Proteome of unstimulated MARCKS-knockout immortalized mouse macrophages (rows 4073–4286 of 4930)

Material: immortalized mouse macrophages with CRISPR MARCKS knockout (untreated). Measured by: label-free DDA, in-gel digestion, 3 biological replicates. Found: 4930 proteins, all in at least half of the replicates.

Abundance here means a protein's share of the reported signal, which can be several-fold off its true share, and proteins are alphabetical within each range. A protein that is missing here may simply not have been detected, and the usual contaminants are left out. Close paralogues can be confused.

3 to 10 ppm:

Aar2
Acad10
Afg3l1
Aga
Aif1
Alg1
Ampd3
Anapc10
Ankrd10
Ap4b1
Ap5b1
Arb2a
Arfrp1
Arl6ip1
Armt1
Arrdc1
Asap1
Ascc2
Atp2a1
Bacc1
Baiap2
Bcl10
Bcl7c
Bloc1s4
Borcs5
Calcoco1
Carhsp1
Casp6
Cd2bp2
Cd40
Cdc20
Cdkn2aipnl
Cdyl
Cenatac
Cetn2
Chchd1
Chid1
Ciao2b
Coa7
Coq8b
Cox15
Cstf2t
Cyth1
Dcaf7
Ddx50
Ddx55
Dhx40
Dicer1
Dido1
Dmxl1
Dnajc16
Dnttip1
Dr1
Dus2
Dynll1
Echdc3
Eif2d
Elmo2
Ergic2
Exoc6
Fastkd5
Fblim1
Fcf1
Gdap2
Gde1
Gid8
Gins1
Gins3
Glmp
Gne
Golga4
Grpel2
Gtf2h1
Hectd3
Hirip3
Hltf
Hmg20a
Hmgcr
Hsd17b7
Ift22
Incenp
IntS13
Ints14
Ipo8
Iqsec1
Irf2bp1
Isca2
Itpr3
Jpt1
Junb
Kat7
Kdm8
Kifap3
Klhl22
Lacc1
Lage3
Lemd3
Lonp2
Lrrc14
Lztfl1
Macrod1
Mboat7
Mdp1
Med27
Mettl3
Mfsd5
Micu1
Micu2
Mocs2
Mpc2
Mrfap1
Mrpl33
Mrpl50
Mrpl54
Mrrf
Mtfr1l
Mvb12a
Nab2
Nckap5l
Nckipsd
Ncoa3
Ndor1
Ndufaf6
Ndufb2
Nelfa
Nfx1
Ninj1
Nipbl
Nmnat3
Nmt2
Noa1
Nr2c2ap
Nr3c1
Nudt4
Nusap1
Ogn
Oma1
Pde2a
Pex14
Pik3c2a
Pip4p1
Plekhf2
Pomp
Ppp1r14b
Prkrip1
Prorp
Prpf18
Prpf39
Psen1
Psen2
Pycr1
Qrsl1
Qtrt2
Ralgapb
Relch
Reps1
Rgs14
Riok3
Rnasel
Rpusd4
Saa3
Sap130
Scnm1
Sco1
Sde2
Sfn
Sfswap
Shcbp1
Sin3b
Slc12a2
Slc23a2
Slc39a11
Slc7a6os
Slco4a1
Smn1
Snapin
Snta1
Sntb2
Snx10
Spart
Spast
Spc24
Stim1
Surf1
Sys1
Tacc1
Taf9
Tatdn1
Tbcel
Tbck
Terf2
Thap11
Tia1
Timm10b
Timmdc1
Tmem63a
Tmem97
Trappc2l
Trim14
Trim56
Trub1
Tsen54
Ttc5
Ubp1
Uqcrh
Usp38
Vps13a
Xrcc5
Yif1b
Zc3h4
Zcchc8
Znf330
Znf346
Znf830